**Arabidopsis thaliana Small ribosomal subunit protein RACK1x (RACK1C)**

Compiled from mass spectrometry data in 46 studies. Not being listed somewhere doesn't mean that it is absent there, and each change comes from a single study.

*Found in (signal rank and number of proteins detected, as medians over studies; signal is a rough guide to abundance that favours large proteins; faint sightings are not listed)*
  cultured cells | #640 of 3500 (3 studies, 260 to 1800)
  cell suspension culture | #970 of 4800 (1 study)
  mature pollen | #890 of 3700 (1 study)
  seedling (Arabidopsis thaliana with Actinacidiphila bryophytorum) | #730 of 2400 (1 study)
  shoot | #960 of 4100 (4 studies, 550 to 2200)
  seedling (Arabidopsis thaliana with Actinacidiphila cocklensis) | #840 of 2400 (1 study)
  leaf | #920 of 2800 (5 studies, 770 to 2000)
  root | #1300 of 4800 (7 studies, 410 to 5100)
  whole plant | #1300 of 4600 (5 studies, 400 to 4700)
  rosette | #1100 of 3100 (4 studies, 280 to 2100)
  seedling | #1400 of 4500 (14 studies, middle half 770 to 2200)
  seed | #1900 of 7800 (1 study)

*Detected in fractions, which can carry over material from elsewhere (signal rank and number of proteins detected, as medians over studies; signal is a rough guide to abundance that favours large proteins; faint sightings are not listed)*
  cell suspension culture, soluble fraction | #92 of 6000 (1 study)
  cultured cells, clathrin-coated vesicles | #430 of 3400 (1 study)
  seed, polysomes | #580 of 5300 (1 study)
  seed, monosomes | #1100 of 6300 (1 study)

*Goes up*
  phosphate vs phosphate-starved — Arabidopsis thaliana suspension cell cultures — 2.1× (n=4)
  phosphite vs phosphate-starved — Arabidopsis thaliana suspension cell cultures — 1.8× (n=4)
  imbibed (48 h) vs after-ripened seeds, monosomal fraction — seeds of Arabidopsis thaliana accession Col-0 — 2.9× (n=3)
  48 h phosphate resupply vs continued phosphate starvation — shoots of Arabidopsis thaliana seedlings — 4.7× (n=4)

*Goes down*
  Cvi-0 vs Col-0, imbibed seeds, monosomal fraction — seeds of Arabidopsis thaliana accession Cvi-0 vs seeds of Arabidopsis thaliana accession Col-0 — 10× (n=3)
  Cvi-0 vs Col-0, imbibed seeds, polysomal fraction — seeds of Arabidopsis thaliana accession Cvi-0 vs seeds of Arabidopsis thaliana accession Col-0 — 9× (n=3)
  nitrogen starvation vs control with nitrogen, in atg5 knockout — Arabidopsis thaliana plants — 2.2× (n=4)
  nitrogen starvation vs control with nitrogen, in atg7 knockout — Arabidopsis thaliana plants — 1.7× (n=4)
  nitrogen starvation vs control with nitrogen, in atg8 nine-gene mutant — Arabidopsis thaliana plants — 2.1× (n=4)

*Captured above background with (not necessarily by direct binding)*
  YFP-PAD4 pull-down vs YFP alone — GFP-trap pull-downs from rosette leaves of Arabidopsis thaliana 6 h after Pf0-1 avrRps4 infiltration — quantified only in PAD4 WT (n=4)
  RPL18 pull-down vs Col-0 control — immunoprecipitates from mitochondria-enriched fractions of Arabidopsis thaliana seedlings — quantified only in RPL18 IP (n=2)
  SWP73B-YFP pull-down vs YFP-only control — anti-GFP pull-downs from three-week-old Arabidopsis thaliana plants — 3.5× (n=6)
  SWP73A-YFP pull-down vs YFP-only control — anti-GFP pull-downs from three-week-old Arabidopsis thaliana plants — 3.6× (n=6)
  SWI3D-YFP pull-down vs YFP-only control — anti-GFP pull-downs from three-week-old Arabidopsis thaliana plants — 3.2× (n=3)